purF – Amidophosphoribosyltransferase in Bordetella pertussis

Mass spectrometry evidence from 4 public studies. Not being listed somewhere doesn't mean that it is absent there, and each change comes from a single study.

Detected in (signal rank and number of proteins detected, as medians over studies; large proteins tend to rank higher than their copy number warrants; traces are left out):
cultured cells [rank 300 of 1500 (4 studies, 180 to 370)]

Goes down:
hfq deletion vs wild type, both in iron-replete medium — Bordetella pertussis Tohama I cultured in Steiner-Scholte medium — 1.9× (n=4)
iron-depleted vs iron-replete medium, wild type — Bordetella pertussis Tohama I cultured in Steiner-Scholte medium — 1.9× (n=4)